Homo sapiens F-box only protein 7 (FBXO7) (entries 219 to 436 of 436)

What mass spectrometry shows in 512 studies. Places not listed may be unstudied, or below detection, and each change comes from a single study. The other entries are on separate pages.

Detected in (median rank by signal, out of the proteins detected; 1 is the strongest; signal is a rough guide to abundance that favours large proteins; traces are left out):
SW480 cells; rank 3900 of 7400 (6 studies, 2100 to 4300)
pancreatic islets; rank 3800 of 6900 (1 study)
SK-N-BE(2)-C cells; rank 3100 of 4700 (1 study)
A549-ACE2 cells (Homo sapiens with Severe acute respiratory syndrome coronavirus 2); rank 3500 of 6000 (2 studies, 3400 to 3700)
Mast97 cells; rank 4300 of 8700 (1 study)
A-498 cells; rank 3900 of 7400 (1 study)
pericytes; rank 3700 of 6500 (1 study)
embryonic stem cells; rank 4100 of 8100 (4 studies, 3500 to 4800)
HBEC3-KT cells; rank 3100 of 4600 (1 study)
KURAMOCHI cells; rank 3300 of 5100 (1 study)
Flp-In T-REx 293 cells; rank 4200 of 8300 (1 study)
RKO cells; rank 3900 of 7300 (3 studies, 3200 to 4300)
HAP1 cells; rank 3900 of 7200 (8 studies, middle half 3500 to 4000)
iPSC-derived astrocytes; rank 3900 of 6900 (2 studies, 3800 to 3900)
OE33 cells; rank 3400 of 5500 (1 study)
A549 cells; rank 4000 of 7500 (14 studies, middle half 3500 to 4700)
RCC4 cells; rank 3700 of 6300 (1 study)
SK-MEL-2 cells; rank 3800 of 6600 (1 study)
head and neck squamous cell carcinoma tumor; rank 4500 of 9200 (1 study)
OVCAR-8 cells; rank 3700 of 6300 (2 studies, 3200 to 4200)
LPS141 cells; rank 3800 of 6600 (1 study)
intestinal organoid monolayers (Homo sapiens with microbial community); rank 3700 of 6300 (1 study)
22Rv1 cells; rank 3700 of 6300 (2 studies, 3100 to 4400)
induced pluripotent stem cells; rank 4200 of 7900 (9 studies, middle half 3400 to 4600)
synovial membrane; rank 3900 of 7000 (1 study)
neural stem cells; rank 4300 of 8400 (2 studies, 4300 to 4400)
RPE1 cells; rank 3400 of 5100 (2 studies, 3100 to 3700)
RC-K8 cells; rank 4200 of 7800 (1 study)
iPSC-derived midbrain progenitor cells; rank 3900 of 6700 (1 study)
VCaP cells; rank 4000 of 7100 (1 study)
A549-ACE2 cells; rank 3700 of 6000 (2 studies, 3500 to 3900)
MCF7 and T47D cells; rank 4100 of 7400 (1 study)
HUVEC-CS cells; rank 3700 of 5900 (1 study)
pericytes (Homo sapiens with Severe acute respiratory syndrome coronavirus 2); rank 3800 of 6500 (1 study)
fibroblasts (Homo sapiens with Human betaherpesvirus 5); rank 3900 of 6900 (1 study)
HCT-15 cells; rank 3500 of 5400 (1 study)
MAST109 cells; rank 4500 of 8700 (1 study)
pericytes (Homo sapiens with Human immunodeficiency virus 1 with Severe acute respiratory syndrome coronavirus 2); rank 3900 of 6500 (1 study)
THP-1 cells (Homo sapiens with Semliki Forest virus); rank 3400 of 4900 (1 study)
Panc-1 cells; rank 4400 of 8400 (3 studies, 3600 to 5300)
293T cells (Homo sapiens with Severe acute respiratory syndrome coronavirus 2); rank 4200 of 7600 (1 study)
HL-60 cells; rank 3700 of 5900 (1 study)
293T cells; rank 4200 of 7600 (1 study)
naive T cells; rank 3500 of 5400 (1 study)
memory T cells; rank 3600 of 5500 (1 study)
ARPE-19 cells; rank 3900 of 6600 (2 studies, 3100 to 4700)
ML-2 cells; rank 3700 of 5800 (1 study)
MDA-MB-231-LM2 cells; rank 3600 of 5600 (1 study)
LNCaP cells; rank 3900 of 6500 (4 studies, 2500 to 4700)
peripheral blood mononuclear cells; rank 3700 of 5900 (2 studies, 3200 to 4300)
heart left ventricle; rank 4000 of 6800 (2 studies, 3500 to 4500)
U1 cells (Homo sapiens with Human immunodeficiency virus 1); rank 3900 of 6400 (1 study)
A549-ACE2 cells (Homo sapiens with Severe acute respiratory syndrome-related coronavirus); rank 3700 of 5700 (1 study)
KM12C cells; rank 4000 of 6800 (1 study)
T-REx-293 cells; rank 4600 of 8900 (1 study)
HEL cells; rank 3600 of 5500 (1 study)
SW620 cells; rank 4000 of 6800 (3 studies, 4000 to 4500)
vertebra bone marrow; rank 3600 of 5400 (1 study)
BE(2)-C cells; rank 4200 of 7400 (1 study)
MRC-5 cells (Homo sapiens with Simian adenovirus Y25 with Severe acute respiratory syndrome coronavirus 2); rank 3800 of 5900 (1 study)
breast tumor; rank 4000 of 6700 (1 study)
RS4;11 cells; rank 3800 of 5800 (1 study)
Ramos cells; rank 4100 of 6700 (2 studies)
embryoid bodies; rank 4800 of 9500 (1 study)
mesenchymal stem cells; rank 4100 of 6900 (2 studies, 3300 to 4900)
prostate cancer organoids; rank 4200 of 7100 (1 study)
HaCaT cells; rank 4700 of 9000 (2 studies, 4300 to 5100)
peripheral blood AML blasts; rank 3700 of 5500 (1 study)
K029A cells; rank 3900 of 6300 (1 study)
LP-1 cells; rank 4500 of 8100 (1 study)
HEL92.1.7 cells; rank 3800 of 5800 (1 study)
NALM-6 cells; rank 4500 of 8100 (1 study)
iPSC-derived neural cells; rank 4600 of 8300 (1 study)
ME-1 cells; rank 3800 of 5800 (1 study)
testis; rank 3800 of 5700 (1 study)
pancreas; rank 4000 of 6400 (2 studies, 3800 to 4200)
SKM-1 cells; rank 3900 of 6000 (1 study)
OPM-2 cells; rank 4600 of 8100 (1 study)
Huh7 cells; rank 4600 of 8200 (5 studies, 3000 to 5100)
THP-1 macrophages; rank 4300 of 7100 (1 study)
LX-2 cells; rank 4300 of 7300 (2 studies, 3900 to 4800)
SH-SY5Y cells; rank 4700 of 8600 (8 studies, middle half 4200 to 4900)
MRC-5 cells; rank 3900 of 5900 (1 study)
cultured breast cell line; rank 4300 of 6900 (1 study)
monocyte-derived macrophages; rank 3900 of 5800 (3 studies, 3200 to 3900)
umbilical vein endothelial cells; rank 3900 of 5900 (2 studies, 3600 to 4300)
PC-3 cells; rank 4600 of 7900 (2 studies, 4400 to 4800)
PLB-985 cells; rank 4000 of 5900 (1 study)
hESC-derived organoids; rank 4400 of 7200 (1 study)
EOL-1 cells; rank 4000 of 5900 (1 study)
NCI-H2030 cells; rank 4100 of 6200 (1 study)
Huh7 cells (Homo sapiens with Severe acute respiratory syndrome coronavirus 2); rank 4500 of 7600 (1 study)
iPSC-derived astrocytes (Homo sapiens with JC polyomavirus); rank 4500 of 7600 (1 study)
KM12SM cells; rank 4300 of 6700 (1 study)
NCI-H1568 cells; rank 4400 of 7200 (1 study)
pancreatic tumor; rank 4800 of 8200 (2 studies, 4600 to 4900)
OCI-AML5 cells; rank 4000 of 5900 (1 study)
iPSC-derived cardiac cells; rank 4400 of 6800 (1 study)
EGI-1 cells; rank 4000 of 5800 (1 study)
granulosa cells; rank 4000 of 5700 (1 study)
GP2d cells; rank 4300 of 6700 (1 study)
THP-1 macrophages (Homo sapiens with Vaccinia virus); rank 4500 of 7200 (1 study)
SKOV3-IP1 cells; rank 4200 of 6300 (1 study)
SNU-423 cells; rank 4400 of 6600 (1 study)
exocrine pancreas; rank 4400 of 6700 (1 study)
liver metastasis; rank 4500 of 7000 (1 study)
H460 cells; rank 4400 of 6500 (1 study)
D283 Med cells; rank 5300 of 9600 (1 study)
iPSC-derived retinal pigment epithelium; rank 4700 of 7600 (1 study)
iPSC-derived neuronal cells; rank 4800 of 7600 (1 study)
OECM-1 cells; rank 4500 of 6700 (1 study)
Calu-3 cells (Homo sapiens with Severe acute respiratory syndrome coronavirus 2); rank 4800 of 7400 (3 studies, 3600 to 4900)
TIG-3 cells; rank 4500 of 6700 (1 study)
SU.86.86 cells; rank 5000 of 7900 (1 study)
AsPC-1 cells; rank 4600 of 6700 (1 study)
colorectal tumor; rank 5100 of 8000 (2 studies, 4000 to 6200)
Caco-2 cells (Homo sapiens with Severe acute respiratory syndrome coronavirus 2); rank 4900 of 7400 (1 study)
BT-20 cells; rank 5200 of 8100 (1 study)
KYSE-270 cells; rank 5200 of 8300 (1 study)
mammary xenograft tumor (Homo sapiens with Mus musculus); rank 5200 of 8100 (1 study)
IMR-90 cells; rank 5000 of 7500 (1 study)
prefrontal cortex; rank 5400 of 8500 (1 study)
foreskin fibroblasts; rank 5000 of 7200 (1 study)
Ewing sarcoma cells; rank 5100 of 7300 (1 study)
colon organoids; rank 5200 of 7500 (1 study)
1BR3-hTERT cells; rank 5200 of 7400 (1 study)
SW1463 cells; rank 5700 of 8600 (1 study)

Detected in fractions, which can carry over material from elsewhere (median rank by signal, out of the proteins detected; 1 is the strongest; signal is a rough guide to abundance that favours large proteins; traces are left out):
red blood cells, membranes; rank 220 of 1100 (1 study)
blood, depleted of abundant proteins; rank 300 of 1100 (1 study)
neuroblastoma xenograft, plasma membrane; rank 770 of 4300 (1 study)
Jurkat cells, extracellular vesicles; rank 780 of 3600 (1 study)

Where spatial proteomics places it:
cytosol; U2OS cells, HEK293 cells, A549 cells

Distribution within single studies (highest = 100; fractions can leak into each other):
pleura cancer cell lines 100, skin cancer cell lines 91, haematopoietic and lymphoid cancer cell lines 79, soft tissue cancer cell lines 68, down to prostate cancer cell lines 38
SUM185PE cells 100, MDA-MB-468 cells 86, HCC1937 cells 80, BT-549 cells 75, down to MDA-MB-453 cells 47
SET-2 cells 100, UT-7 cells 86, ML-2 cells 56, RS4;11 cells 49, down to Mono-Mac-6 cells 17
COR-L24 cells 100, SU.86.86 cells 44, KYSE-270 cells 40, TT cells 25
skull 100, vertebra 76, pelvis 49
HLF cells 100, HuH-1 cells 92, HuH-6 cells 84, HepG2 cells 81, down to PLC/PRF/5 cells 40
NCI-H1975 cells 100, Jurkat cells 56, SK-MEL-2 cells 50, LPS141 cells 49, down to NCI-H2030 cells 31
SW1990 cells 100, MIA PaCa-2 cells 49, AsPC-1 cells 23, PANC-1 cells 20, down to Panc 10.05 cells 5
HLF cells 100, HuH-1 cells 93, Huh-6 cells 84, HepG2 cells 82, down to PLC/PRF/5 cells 41
CaOV3 cells 100, JHOC-5 cells 100, SK-OV-3 cells 91, A2780 cells 80, down to KURAMOCHI cells 46
fractions of neural stem cells: cytosol 100, whole 88, nucleus 33
MOLM-16 cells 100, K562 cells 48, NOMO-1 cells 32

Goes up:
human ASC/TERT1 adipose-derived mesenchymal stem cells carrying an empty vector; osteogenic induction for 14 days vs growth medium (day 0), mock control cells: 1.6-fold (n=3)
infrarenal abdominal aorta tissue from human adults; aneurysm tissue without thrombus vs control aorta: 9-fold (n=5)
human iPSC-derived endothelial cells vs human induced pluripotent stem cells; iPSC-derived endothelial cells (day 21) vs undifferentiated iPSCs: 2.1-fold (n=3)
human MCF-7 breast cancer cells; 3T3-L1A-derived extracellular vesicles (2 µg/ml, 48 h) vs untreated: 2.7-fold (n=9)
human MDA-MB-231 triple-negative breast cancer cells; cisplatin-resistant vs cisplatin-sensitive: 1.9-fold (n=3)
human NCI-H1944 lung adenocarcinoma cells; IFN-γ (24 h) vs no IFN-γ, both with negative control siRNA: 1.4-fold (n=3)
human NCI-H1944 lung adenocarcinoma cells; IFN-γ (48 h) vs no IFN-γ, both with negative control siRNA: 1.3-fold (n=3)
human SH-SY5Y neuroblastoma cells; differentiated vs undifferentiated, wild type: 2-fold (n=3)
human SKBR3 cells; 10-fold excess cysteine vs complete medium (24 h): 1.9-fold (n=3)
full-thickness skin biopsies from leg wounds of healthy older adults; 2 days after wounding vs 1 day after wounding: 2-fold (n=14)
full-thickness skin biopsies from leg wounds of healthy older adults; 7 days after wounding vs 1 day after wounding: 1.6-fold (n=14)
postoperative abdominal drain fluid from patients after pancreatic surgery; postoperative leakage vs no leakage, day 1 after surgery: 2-fold (n=14)
human THP-1 cells; Semliki Forest virus infection vs mock: quantified only in SFV infected (n=4)
human U251 glioblastoma cells under continuous temozolomide treatment; temozolomide for 6 days vs untreated: 1.5-fold (n=5)
tissue-engineered human veins; reconditioning with whole blood vs decellularized: 2.2-fold (n=15)

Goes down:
human A375 melanoma cells; gemcitabine (20 nM, 24 h) vs untreated: 1.6-fold (n=3)
normal human dermal fibroblasts cultured in vitro; conversion into adipocyte-like cells vs non-converted fibroblasts: 5.6-fold (n=6)
human neocortex-derived neuroepithelial stem cell cultures; 120 days of differentiation vs undifferentiated stem cells: 1.6-fold (n=2)
patient-derived GNS166 glioma stem cells cultured as adherent neural stem cell cultures; 5 µM FRB44 vs untreated: 1.7-fold (n=4)
patient-derived GNS166 glioma stem cells cultured as adherent neural stem cell cultures; 5 µM FRB56 vs untreated: 1.5-fold (n=4)
human HEK293 cells; FLAG-UPF3A overexpression vs wild type: quantified only in wild type (n=4)
human HEK293 cells; COX6B1 knockout vs wild type: 1.5-fold (n=3)
human HEK293T cells; MG132 vs DMSO in complete medium: 4-fold (n=4)
human HEK293T cells; MG132 vs DMSO in cysteine-free medium: 4.4-fold (n=4)
human HMC3 microglial cells; narciclasine (24 h) vs DMSO: 3.7-fold (n=3)
human HMC3 microglial cells; Torin2 (24 h) vs DMSO: 2.3-fold (n=3)
human KOLF2.1J iPSCs differentiated into neurons in culture; day 10 of neuronal differentiation vs undifferentiated iPSCs: 1.5-fold (n=5)
human KOLF2.1J iPSCs differentiated into neurons in culture; day 28 of neuronal differentiation vs undifferentiated iPSCs: 1.6-fold (n=5)
human Ff-I01 iPSCs differentiated into hepatocyte-like cells in 2D culture; day 7 of differentiation vs day 0 iPSCs: 1.5-fold (n=3)
human Ff-I01 iPSCs differentiated into hepatocyte-like cells in 2D culture; day 9 of differentiation vs day 0 iPSCs: 1.8-fold (n=3)
human Ff-I01 iPSCs differentiated into hepatocyte-like cells in 2D culture; day 11 of differentiation vs day 0 iPSCs: 1.8-fold (n=3)
human Ff-I01 iPSCs differentiated into hepatocyte-like cells in 2D culture; day 13 of differentiation vs day 0 iPSCs: 2.2-fold (n=3); this study has 2 more such comparisons
human JeKo-1 mantle cell lymphoma cells with CRISPR activation; RNF19B activation vs non-targeting control, both after CTL019 CAR-T cells: 1.7-fold (n=3)
human K029A melanoma cells; chronic BRAF-inhibitor resistant vs parental, both DMSO-treated: 1.8-fold (n=3)
immortalized human KM155C25 skeletal muscle satellite cells; differentiation day 2 (48 h) vs proliferating myoblasts (day -1): 1.4-fold (n=3)
immortalized human KM155C25 skeletal muscle satellite cells; differentiation day 3 (72 h) vs proliferating myoblasts (day -1): 1.5-fold (n=3)
immortalized human KM155C25 skeletal muscle satellite cells; differentiation day 4 (96 h) vs proliferating myoblasts (day -1): 1.5-fold (n=3)
lung tissue of non-small cell lung cancer patients; lung tumor vs normal tumor-adjacent tissue: 2.3-fold (n=25)
human MCF7 breast cancer cells; tamoxifen-resistant (TAMR) vs parental, both serum-starved and unstimulated: 1.7-fold (n=3)
primary human myotubes differentiated in culture from skeletal muscle myoblasts in serum-free medium; IGF1 supplementation vs none, day 5 of differentiation: 1.5-fold (n=4)
primary human myotubes differentiated in culture from skeletal muscle myoblasts in serum-free medium; day 10 vs day 1 of differentiation, without IGF1: 1.8-fold (n=4)
primary human myotubes differentiated in culture from skeletal muscle myoblasts in serum-free medium; day 10 vs day 1 of differentiation, with IGF1: 1.8-fold (n=4)
human high-grade serous ovarian cancer cells; BCL2 inhibitor (72 h) vs DMSO: 2.3-fold (n=3)
human POE Ewing sarcoma cells with doxycycline-inducible EWSR1-FLI1 shRNA; doxycycline-induced EWSR1-FLI1 knockdown vs untreated: 1.5-fold (n=3)
human ReNcell neural stem cells differentiated into neurons; day 3 vs day 0 of neuronal induction, 2D culture: 1.4-fold (n=2)
human ReNcell neural stem cells differentiated into neurons; day 8 vs day 0 of neuronal induction, 2D culture: 1.5-fold (n=2)
human ReNcell neural stem cells differentiated into neurons; day 18 vs day 0 of neuronal induction, 2D culture: 1.4-fold (n=2)
human SH-SY5Y neuroblastoma cells; FT671 vs DMSO, undifferentiated: 1.9-fold (n=3)
human SUM159 breast cancer cells; MZ1-resistant vs parental: 3.1-fold (n=4)

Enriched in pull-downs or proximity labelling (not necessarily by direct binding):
streptavidin pull-downs of BioID-labelled proteins from human Flp-In T-REx 293 cells; PIH1D1 BioID vs EGFP BioID, with FBS: 2.2-fold (n=3)
streptavidin pull-downs from human HCT116 cells; PSMB4-tagged pull-down vs untagged wild-type control, not crosslinked: quantified only in PSMB4 tag (n=3)
streptavidin pull-downs from human HCT116 cells; RPN11-tag pull-down vs untagged wild-type control, both crosslinked: quantified only in RPN11 bait (n=2)
streptavidin pull-downs from human HCT116 cells; RPN11-biotin pull-down vs untagged wild-type control, not crosslinked: quantified only in RPN11 bait (n=2)
streptavidin pull-downs from human HCT116 cells; RPN1-biotin pull-down vs untagged wild-type control, not cross-linked: quantified only in RPN1 tag (n=2)
streptavidin pull-downs from in situ SDA-photo-crosslinked human HCT116 cells; biotin-tagged PSMB4 pull-down vs untagged wild-type control, both crosslinked: quantified only in PSMB4 tagged (n=3)
immunoprecipitates from human HCT116 cells; GSK3B pull-down vs mouse IgG, both DMSO 30 min: quantified only in GSK3B DMSO (n=4)
APEX proximity-labelling streptavidin pull-downs from human HEK293 cells expressing mu-opioid receptor; EYA4-APEX vs cytosolic APEX: 18-fold (n=3)
streptavidin pull-downs of biotinylated proteins from human HEK293 (Flp-In T-REx) cells expressing PSMA4-miniTurbo vs streptavidin pull-downs of biotinylated proteins from human HEK293 (Flp-In T-REx) cells expressing miniTurbo alone; PSMA4-miniTurbo pull-down vs miniTurbo-only control pull-down, both untreated: 11-fold (n=4)
Strep-Tactin pull-downs from human HEK293T whole cell extract; Strep-tagged ubiquitin pull-down vs empty beads: quantified only in Ub wild type (n=3)
streptavidin pull-downs from human HEK293T (Flp-In T-REx 293) cells with tetracycline-induced expression of the biotin ligase BirA*, grown with biotin; PSMA4-BirA* pull-down vs BirA* alone: 6.5-fold (n=4)
streptavidin pull-downs of biotinylated proteins from human RKO cells expressing TurboID-TRIM52 vs streptavidin pull-downs of biotinylated proteins from human RKO cells expressing TurboID-EGFP; TurboID-TRIM52 pull-down vs TurboID-EGFP pull-down, both with epoxomicin: 2.7-fold (n=3)

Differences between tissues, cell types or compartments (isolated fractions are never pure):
Homo sapiens CD4+ T cells; nucleus vs cytosol, resting cells: 2.4-fold lower (n=3)
Homo sapiens CD4+ T cells; membrane/organelle fraction vs cytosol, resting cells: 2.9-fold lower (n=3)
Homo sapiens; foreskin fibroblasts vs H9 embryonic stem cells: 1.4-fold higher (n=3)
Homo sapiens; foreskin fibroblasts vs HS980 embryonic stem cells: 1.3-fold higher (n=3)
Homo sapiens HEK293F cells; nuclear fraction vs cytoplasmic fraction: 1.5-fold higher (n=4)
Homo sapiens; HUVECs vs iPSCs: 1.7-fold higher (n=3)
Homo sapiens; KURAMOCHI vs CAOV3 cells: 2-fold lower (n=6)
human neural stem cells; nucleus vs whole cell input: 2.6-fold lower (n=4)
human neural stem cells; nucleus vs cytosol: 3-fold lower (n=4)
Homo sapiens; skull vs pelvis: 1.9-fold higher (n=15)

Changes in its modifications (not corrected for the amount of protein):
K229 acetylation (Q9Y3I1): human HAP1 cells; HDAC3 knockout with catalytically inactive HDAC3 vs wild type: 1.3-fold lower (n=3)
S406 phosphorylation (Q9Y3I1): human D425 medulloblastoma cells; bFGF (50 ng/ml, 5 min) vs PBS, both with DMSO pretreatment: 1.4-fold higher (n=3)
S406 phosphorylation (Q9Y3I1): human D425 medulloblastoma cells; bFGF (50 ng/ml, 5 min) vs PBS, both with Prostetin pretreatment: 1.4-fold higher (n=3)